== Bos taurus EPS8L2 EPS8 like 2 [G5E5T1] ==

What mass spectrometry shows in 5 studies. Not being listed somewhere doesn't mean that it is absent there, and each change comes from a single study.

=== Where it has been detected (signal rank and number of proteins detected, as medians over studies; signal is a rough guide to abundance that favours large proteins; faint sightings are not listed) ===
  kidney — rank 310 of 5200 (1 study)
  rumen epithelium — rank 450 of 3000 (1 study)
  endometrial epithelial cells — rank 670 of 1700 (1 study)
  MDBK cells — rank 1700 of 3100 (1 study)
  MDBK cells (Bos taurus with Caprine alphaherpesvirus 1) — rank 1700 of 3100 (1 study)

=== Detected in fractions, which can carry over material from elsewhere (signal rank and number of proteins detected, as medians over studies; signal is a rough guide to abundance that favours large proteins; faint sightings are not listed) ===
  uterine fluid, extracellular vesicles — rank 370 of 2100 (1 study)